**MAPK14 – Mitogen-activated protein kinase, Gallus gallus**

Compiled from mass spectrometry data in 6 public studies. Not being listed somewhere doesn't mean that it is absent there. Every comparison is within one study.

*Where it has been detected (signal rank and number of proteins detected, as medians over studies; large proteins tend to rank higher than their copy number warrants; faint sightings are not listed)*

  liver | rank 2500 of 5300 (1 study)
  chondrogenic micromass culture | rank 2800 of 5900 (1 study)
  DT40 cells | rank 2500 of 4100 (1 study)
  bursa of Fabricius (Gallus gallus with Reticuloendotheliosis virus) | rank 3000 of 5600 (1 study)
  brain | rank 3600 of 6300 (1 study)
  midbrain | rank 3600 of 5800 (1 study)

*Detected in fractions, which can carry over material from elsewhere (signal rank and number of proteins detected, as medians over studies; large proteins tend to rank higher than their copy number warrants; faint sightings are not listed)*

  DT40 cells, chromatin | rank 1700 of 5700 (1 study)

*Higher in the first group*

  chondrogenic micromass cultures from chicken embryonic limb bud chondroprogenitor cells; day 6 vs day 1 of chondrogenic culture: 1.6-fold (n=3)